## Rmet_0465, DNA-binding response regulator in two-component regulatory system with Rmet_0464 in Cupriavidus metallidurans [Q1LR75]

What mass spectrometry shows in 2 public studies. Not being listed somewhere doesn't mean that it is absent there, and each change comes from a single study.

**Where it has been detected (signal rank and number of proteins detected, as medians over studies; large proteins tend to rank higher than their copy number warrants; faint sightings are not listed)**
cultured cells | no. 1400 of 2100 (2 studies, 1200 to 1500)

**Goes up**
Cupriavidus metallidurans CH34 cells in mineral water | copper ions (2 days) vs untreated | 10-fold (n=3)
Cupriavidus metallidurans CH34 cells in mineral water | copper ions (3 days) vs untreated | 3.7-fold (n=3)
Cupriavidus metallidurans CH34 cells in mineral water | copper ions (4 days) vs untreated | 5.5-fold (n=3)